## Yarrowia lipolytica MHR1 (Note:Similar to MHR1 Large ribosomal subunit protein mL67 (Yarrowia lipolytica (strain CLIB 122 / E 150)))

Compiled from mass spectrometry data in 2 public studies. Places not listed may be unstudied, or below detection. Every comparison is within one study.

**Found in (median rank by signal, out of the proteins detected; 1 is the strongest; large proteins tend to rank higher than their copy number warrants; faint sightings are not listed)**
cultured cells: no. 2000 of 4300 (2 studies, 1800 to 2200)

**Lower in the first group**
29 h vs 8 h — Yarrowia lipolytica W29 cells in a time-course culture — 1.8-fold (n=2)
50 h vs 8 h — Yarrowia lipolytica W29 cells in a time-course culture — 2.1-fold (n=3)